== Grb10 (Growth factor receptor-bound protein 10), Mus musculus ==

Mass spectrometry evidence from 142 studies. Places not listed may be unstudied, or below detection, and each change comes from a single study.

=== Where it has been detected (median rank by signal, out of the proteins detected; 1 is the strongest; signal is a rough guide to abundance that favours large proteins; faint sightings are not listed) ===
- posterior presomitic mesoderm  no. 540 of 7400 (1 study)
- anterior presomitic mesoderm  no. 610 of 7500 (1 study)
- cardiac outflow tract  no. 570 of 6200 (1 study)
- somites  no. 670 of 7500 (1 study)
- head  no. 590 of 5800 (1 study)
- embryo head  no. 860 of 7400 (1 study)
- tenocytes  no. 860 of 6200 (1 study)
- tail tendon  no. 580 of 2300 (1 study)
- embryo  no. 1200 of 5700 (1 study)
- pancreatic epithelial cells  no. 1300 of 5400 (1 study)
- lung fibroblasts  no. 1700 of 7100 (1 study)
- NIH-3T3 cells  no. 1400 of 5300 (6 studies, 410 to 2500)
- neocortex  no. 1500 of 5100 (1 study)
- embryonic fibroblasts  no. 1700 of 6400 (23 studies, middle half 1200 to 2100)
- preCFU-E bone marrow progenitors  no. 1400 of 4400 (1 study)
- muscle satellite cells  no. 1200 of 2700 (1 study)
- fibroblasts  no. 1900 of 6400 (2 studies)
- calvarial osteoblasts  no. 1900 of 4800 (1 study)
- CLU177 cells  no. 1700 of 4100 (1 study)
- nucleus pulposus  no. 1900 of 4300 (1 study)
- pancreas  no. 2400 of 7000 (3 studies, 1800 to 2800)
- bEnd.3 cells  no. 2100 of 5300 (2 studies, 1900 to 2300)
- neuroblastoma tumor  no. 2600 of 8200 (2 studies, 1700 to 3600)
- skeletal muscle  no. 2300 of 6500 (3 studies, 2200 to 3200)
- LLC cells  no. 2200 of 5500 (1 study)
- cardiac endothelial cells  no. 1400 of 2100 (1 study)
- cortical astrocytes  no. 2600 of 6500 (1 study)
- mini-oocytes  no. 2500 of 6000 (1 study)
- embryonic stem cells  no. 2400 of 5000 (11 studies, middle half 1300 to 3200)
- preMegE bone marrow progenitors  no. 2300 of 4200 (1 study)
- pericytes  no. 2500 of 5000 (1 study)
- heart  no. 2700 of 5900 (3 studies, 2400 to 3700)
- blood progenitor cells  no. 3300 of 8300 (1 study)
- right ventricle  no. 2600 of 4900 (1 study)
- lung  no. 3600 of 8400 (3 studies, 3300 to 6500)
- primary myoblasts  no. 2600 of 4100 (1 study)
- midbrain  no. 3000 of 5100 (1 study)
- mIMCD3 cells  no. 3200 of 5400 (1 study)
- hypothalamus  no. 3500 of 6700 (4 studies, 2900 to 4500)
- retina  no. 3700 of 7300 (1 study)
- liver sinusoidal endothelial cells  no. 3600 of 6500 (1 study)
- testis  no. 4400 of 9600 (2 studies, 3300 to 5500)
- glomeruli  no. 4500 of 9700 (1 study)
- heart left ventricle  no. 3300 of 5100 (2 studies, 3100 to 3500)
- embryonic cerebral cortex  no. 3600 of 6200 (2 studies, 3100 to 4200)
- brain  no. 4300 of 8300 (5 studies, 2600 to 5900)
- late 1-cell embryo  no. 3600 of 5200 (2 studies, 3400 to 3700)
- cortical neurons  no. 4600 of 8600 (1 study)
- cardiomyocytes  no. 3800 of 5800 (2 studies, 3600 to 4000)
- kidney  no. 4300 of 7400 (3 studies, 2400 to 5100)
- podocytes  no. 4300 of 7400 (1 study)
- gonadal adipose tissue  no. 4100 of 6400 (1 study)
- diaphragm  no. 4000 of 6100 (1 study)
- subcutaneous white adipose tissue  no. 4000 of 6100 (1 study)
- thoracic aorta  no. 4600 of 7900 (1 study)
- striatum  no. 4300 of 6500 (3 studies, 3400 to 4800)
- thalamus  no. 5000 of 8800 (1 study)
- pancreatic islets  no. 5000 of 8500 (2 studies, 4500 to 5500)
- subcutaneous adipose tissue  no. 5300 of 8700 (1 study)
- visceral adipose tissue  no. 5400 of 8700 (1 study)
- cerebral cortex  no. 5500 of 8600 (1 study)
- kidney glomerulus  no. 5500 of 8800 (1 study)
- forebrain  no. 5200 of 7600 (1 study)
- primary neurons  no. 6100 of 9200 (1 study)

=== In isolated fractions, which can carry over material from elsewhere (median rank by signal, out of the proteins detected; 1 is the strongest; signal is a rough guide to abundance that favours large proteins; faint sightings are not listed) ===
- dermal microvascular endothelial cells, extracellular vesicles  no. 430 of 3300 (1 study)
- embryonic fibroblasts, chromatin gradient fraction 4  no. 500 of 1900 (1 study)
- embryonic stem cells, mitotic chromosomes  no. 670 of 3100 (1 study)
- embryonic fibroblasts, membranes  no. 990 of 3700 (1 study)

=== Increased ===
- DSS colitis day 10 vs healthy, in decellularized extracellular matrix of colon from mice: 1.7× (n=5)
- Clpp knockout vs control, both with non-targeting siRNA, in immortalized mouse embryonic fibroblasts: 2.9× (n=3)
- Clpp knockout plus Lonp1 knockdown vs control, in immortalized mouse embryonic fibroblasts: 2× (n=3)
- 24 h of epiblast-like cell induction vs untreated, in mouse embryonic stem cells (E14TG2a) differentiated towards epiblast-like cells: 1.8× (n=4)
- 48 h of epiblast-like cell induction vs untreated, in mouse embryonic stem cells (E14TG2a) differentiated towards epiblast-like cells: 3.6× (n=4)
- 72 h of epiblast-like cell induction vs untreated, in mouse embryonic stem cells (E14TG2a) differentiated towards epiblast-like cells: 5.5× (n=4)
- Lsd1 knockout vs wild type, in mouse CCE embryonic stem cells: 3× (n=4)
- epiblast-like cells (48 h differentiation) vs naive embryonic stem cells, both wild type, in epiblast-like cells differentiated for 48 h from mouse J1 embryonic stem cells vs naive mouse J1 embryonic stem cells cultured in 2i/LIF: 3.6× (n=3)
- Rbm20 P635L knock-in vs wild type, in NP-40 soluble fraction of left ventricles of 14-17 week old mice: 1.6× (n=6)
- Rbm20 R636Q knock-in vs wild type, in NP-40 soluble fraction of left ventricles of 14-17 week old mice: 1.7× (n=6)
- ischemia-reperfusion injury vs sham, both on control diet, in kidney of male mice: 1.6× (n=3)
- ethanol vs untreated, in Bbs4 knockout cells, in mouse kidney medullary (KM) cells: quantified only in Bbs4 KO EtOH (n=3)
- Slc6a6 (TauT) knockout vs wild type, in Lin-negative leukemia stem cells sorted from spleens of leukemic mice: 3.9× (n=5)
- CGI-58 ASO vs control ASO, both on CDAHFD, in liver of mice fed a choline-deficient, L-amino acid-defined, high-fat diet: 1.7× (n=6)
- liver-specific Lonp1 knockout vs wild type, in liver of mice: 11× (n=3)
- osmotic stress (sucrose 450 mosm/L, 24 h) vs control medium, both Bpgm knockdown, in mouse embryonic fibroblast (MEF) cells: 2.6× (n=5)
- 4F mini-oocytes (day 21) vs in vivo fully grown oocytes, in oocyte-like cells (mini-oocytes) induced in culture from mouse embryonic stem cells vs fully grown oocytes collected from ovaries of mice: 5.2× (n=3)
- 8F mini-oocytes (day 21) vs in vivo fully grown oocytes, in oocyte-like cells (mini-oocytes) induced in culture from mouse embryonic stem cells vs fully grown oocytes collected from ovaries of mice: 5.5× (n=3)
- postnatal day 5 vs day 2, in oocytes isolated from mouse ovaries: 11× (n=6)
- early pachytene vs zygotene spermatocytes, in sorted male germ cells from mouse testis: 1.7× (n=3)

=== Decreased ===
- 8-cell embryo vs 4-cell embryo, in mouse oocytes and preimplantation embryos: 3.9× (n=3)
- GATA-2 -77 enhancer mutant vs wild type, in FACS-sorted blood progenitor cells from mice: 4.1× (n=3)
- oxaliplatin (50 uM, 48 h) vs vehicle, in cultured dorsal root ganglion explants of adult wild-type mice: 1.9× (n=4)
- oxaliplatin (25 uM, 48 h) vs vehicle, in cultured dorsal root ganglion explants of adult wild-type mice: 1.7× (n=4)
- day 3 vs day 0 of reprogramming, wild-type, in mouse embryonic fibroblasts and early iPSC colonies during reprogramming with Yamanaka factors: 1.6× (n=3)
- Lonp1 siRNA knockdown (48 h) vs non-targeting siRNA, in immortalized mouse embryonic fibroblasts: quantified only in control (n=3)
- Wdr7 knockout vs control sgRNA, in post-nuclear supernatant of doxycycline-induced Cas9 mouse embryonic fibroblasts: 1.6× (n=4)
- mTOR inhibitor (48 h) vs untreated, in mouse E14 embryonic stem cells: 5.1× (n=3)
- wild-type LSD1 rescue vs Lsd1 knockout, in mouse CCE embryonic stem cells: 3.4× (n=4)
- catalytic-mutant LSD1 (A540E/K662A) rescue vs Lsd1 knockout, in mouse CCE embryonic stem cells: 3.1× (n=4)
- Ssbp1 knockout vs control, in ultrapure mitochondria isolated from hearts of 11-week-old mice: 6.8× (n=5)
- Lrrc58 siRNA B vs scramble siRNA, in primary hepatocytes isolated from mouse liver, cultured: 1.3× (n=5)
- young plasma sEV injection vs PBS injection, in kidney of 21-month-old male C57BL/6J mice: 1.4× (n=4)
- 4 weeks vs 1 week of age, in kidney of C57BL/6J mice: 3.7× (n=10)
- postnatal day 1 vs embryonic day 15.5, wild type, in whole lenses of postnatal day 1 C57BL/6J mice vs whole lenses of embryonic day 15.5 C57BL/6J mice: 1.9× (n=3)
- 4 weeks vs 1 week of age, in liver of C57BL/6J mice: 12× (n=10)
- E15.5 vs E14, in neocortex lysate of CD-1 mice: 4.1× (n=3)
- round spermatids vs late diplotene spermatocytes, in sorted male germ cells from mouse testis: 1.9× (n=3)
- 4 weeks vs 1 week of age, in spleen of C57BL/6J mice: 2.9× (n=10)

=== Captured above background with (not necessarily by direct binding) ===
- with biotin-phenol vs without biotin-phenol, wild-type TBK1, in streptavidin pull-downs of protease-protected autophagosome content from APEX2-LC3B-expressing mouse embryonic fibroblasts: 7× (n=4, technical repeats)
- TMEM192-3xHA Lyso-IP vs TMEM192-2xFlag control IP, in lysosomal immunoprecipitates from doxycycline-inducible Cas9 mouse embryonic fibroblasts expressing TMEM192 tags: 2.5× (n=4)
- KLF5 antibody pull-down vs IgG control, in anti-KLF5 and control IgG immunoprecipitations from mouse trophoblast stem cells: 3.4× (n=3)

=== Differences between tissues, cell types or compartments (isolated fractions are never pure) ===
- preCFU-E vs preMegE, both wild type, in Mus musculus: 2.5× higher (n=3)

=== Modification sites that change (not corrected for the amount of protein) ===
- S103 phosphorylation (Q60760): chronic insulin vs untreated, both insulin-stimulated, in mouse 3T3-L1 adipocytes differentiated in culture: 2.3× lower (n=4)
- S103 phosphorylation (Q60760): TNF vs untreated, both insulin-stimulated, in mouse 3T3-L1 adipocytes differentiated in culture: 3.6× lower (n=4)
- S103 phosphorylation (Q60760): antimycin A vs untreated, both insulin-stimulated, in mouse 3T3-L1 adipocytes differentiated in culture: 4.3× lower (n=4)
- S104 phosphorylation (Q60760): 72 h of epiblast-like cell induction vs untreated, in mouse embryonic stem cells (E14TG2a) differentiated towards epiblast-like cells: 18× higher (n=4)
- S104 phosphorylation (UID174431): 1 Gy X-rays vs unirradiated, 5 min after irradiation, in mouse IB10 embryonic stem cells: 2.1× higher (n=6)
- S104 phosphorylation (UID174431): 0.1 Gy X-rays vs unirradiated, 0.5 h after irradiation, in mouse IB10 embryonic stem cells: 1.9× lower (n=6)
- S384 phosphorylation (UID103711): 1 Gy X-rays vs unirradiated, 5 min after irradiation, in mouse IB10 embryonic stem cells: 1.5× higher (n=6)
- S384 phosphorylation (UID103711): 0.1 Gy X-rays vs unirradiated, 0.5 h after irradiation, in mouse IB10 embryonic stem cells: 1.6× lower (n=6)
- S384 phosphorylation (UID103711): 0.1 Gy X-rays vs unirradiated, 4 h after irradiation, in mouse IB10 embryonic stem cells: 1.8× lower (n=6)
- S387 phosphorylation (UID103712): 1 Gy X-rays vs unirradiated, 5 min after irradiation, in mouse IB10 embryonic stem cells: 1.6× higher (n=6)
- S387 phosphorylation (UID103712): 0.1 Gy X-rays vs unirradiated, 0.5 h after irradiation, in mouse IB10 embryonic stem cells: 1.6× lower (n=6)
- S387 phosphorylation (UID103712): 0.1 Gy X-rays vs unirradiated, 4 h after irradiation, in mouse IB10 embryonic stem cells: 1.8× lower (n=6)
- S429 phosphorylation (UID103707): 0.1 Gy X-rays vs unirradiated, 0.5 h after irradiation, in mouse IB10 embryonic stem cells: 2.2× lower (n=6)
- S430 phosphorylation (UID103708): 0.1 Gy X-rays vs unirradiated, 0.5 h after irradiation, in mouse IB10 embryonic stem cells: 1.8× lower (n=6)
- S432 phosphorylation (UID103709): 0.1 Gy X-rays vs unirradiated, 0.5 h after irradiation, in mouse IB10 embryonic stem cells: 2× lower (n=6)
- S455 phosphorylation (Q60760): day 3 vs day 1 after plating, Erk1 R84H, in mouse NIH3T3 cell clones stably expressing human Erk1: 4.3× lower (n=3)
- S455 phosphorylation (Q60760): BVD-523 vs no inhibitor, Erk1 R84S, day 3, in mouse NIH3T3 cell clones stably expressing human Erk1: 2.3× lower (n=3)
- S455 and/or S458 phosphorylation (Q60760): 72 h of epiblast-like cell induction vs untreated, in mouse embryonic stem cells (E14TG2a) differentiated towards epiblast-like cells: 4.2× higher (n=4)
- S458 phosphorylation (Q60760): 32 °C vs 37 °C, both in 350 mOsm/l medium, in quiescent primary lung fibroblasts from mice, grown to confluence in culture: 1.4× higher (n=2)
- S50 phosphorylation (UID13325): 0.1 Gy X-rays vs unirradiated, 0.5 h after irradiation, in mouse IB10 embryonic stem cells: 2× lower (n=6)
- S50 phosphorylation (Q60760): high KCl (56 mM, 5 min) vs low KCl (5.6 mM, 5 min), in cultured hippocampal neurons from mouse embryos (DIV21): 1.8× lower (n=4)
- S503 phosphorylation (Q60760): insulin (100 nM, 10 min) vs no insulin, in control cells, in mouse 3T3-L1 adipocytes differentiated in culture: 5.9× higher (n=6)
- S503 phosphorylation (Q60760): HBSS starvation (1 h) vs fed DMEM, in ULK1-re-expressing cells, in ULK1/ULK2 double knockout mouse embryonic fibroblasts: 8.4× lower (n=5)
- S58 phosphorylation (Q60760): HBSS starvation (1 h) vs fed DMEM, in ULK1-re-expressing cells, in ULK1/ULK2 double knockout mouse embryonic fibroblasts: 3.4× lower (n=5)
- S78 phosphorylation (Q60760): 6 h of epiblast-like cell induction vs untreated, in mouse embryonic stem cells (E14TG2a) differentiated towards epiblast-like cells: 8.1× higher (n=4)
- S78 phosphorylation (Q60760): 24 h of epiblast-like cell induction vs untreated, in mouse embryonic stem cells (E14TG2a) differentiated towards epiblast-like cells: 7.5× higher (n=4)
- S78 phosphorylation (Q60760): 72 h of epiblast-like cell induction vs untreated, in mouse embryonic stem cells (E14TG2a) differentiated towards epiblast-like cells: 13× higher (n=4)
- S96 phosphorylation (Q60760): HBSS starvation (1 h) vs fed DMEM, in ULK1-re-expressing cells, in ULK1/ULK2 double knockout mouse embryonic fibroblasts: 3× lower (n=5)
- S96 phosphorylation (Q60760): 1 h of epiblast-like cell induction vs untreated, in mouse embryonic stem cells (E14TG2a) differentiated towards epiblast-like cells: 3.5× higher (n=4)
- S96 phosphorylation (Q60760): 6 h of epiblast-like cell induction vs untreated, in mouse embryonic stem cells (E14TG2a) differentiated towards epiblast-like cells: 8.7× higher (n=4)
- S96 phosphorylation (Q60760): 24 h of epiblast-like cell induction vs untreated, in mouse embryonic stem cells (E14TG2a) differentiated towards epiblast-like cells: 7.7× higher (n=4)
- S96 phosphorylation (Q60760): 72 h of epiblast-like cell induction vs untreated, in mouse embryonic stem cells (E14TG2a) differentiated towards epiblast-like cells: 18× higher (n=4)
- S96 phosphorylation (UID174428): 1 Gy X-rays vs unirradiated, 5 min after irradiation, in mouse IB10 embryonic stem cells: 2.1× higher (n=6)
- S96 phosphorylation (UID174428): 0.1 Gy X-rays vs unirradiated, 0.5 h after irradiation, in mouse IB10 embryonic stem cells: 1.8× lower (n=6)
- T509 phosphorylation (Q60760): insulin (100 nM, 10 min) vs no insulin, in control cells, in mouse 3T3-L1 adipocytes differentiated in culture: 4.8× higher (n=6)
- T509 phosphorylation (Q60760): insulin (100 nM, 10 min) vs no insulin, in MPQ-treated cells, in mouse 3T3-L1 adipocytes differentiated in culture: 5.1× higher (n=4)
- T509 phosphorylation (Q60760): insulin (100 nM, 10 min) vs no insulin, in antimycin A-treated cells, in mouse 3T3-L1 adipocytes differentiated in culture: 12× higher (n=4)
- T76 phosphorylation (Q60760): dexamethasone vs untreated, both insulin-stimulated, in mouse 3T3-L1 adipocytes differentiated in culture: 1.7× lower (n=4)
- T90 phosphorylation (Q60760): insulin (100 nM, 10 min) vs no insulin, in control cells, in mouse 3T3-L1 adipocytes differentiated in culture: 11× higher (n=6)
- T90 phosphorylation (Q60760): chronic insulin vs untreated, both insulin-stimulated, in mouse 3T3-L1 adipocytes differentiated in culture: 1.9× lower (n=4)
- T90 phosphorylation (Q60760): TNF vs untreated, both insulin-stimulated, in mouse 3T3-L1 adipocytes differentiated in culture: 2.1× lower (n=4)
- T90 phosphorylation (Q60760): antimycin A vs untreated, both insulin-stimulated, in mouse 3T3-L1 adipocytes differentiated in culture: 5.7× lower (n=4)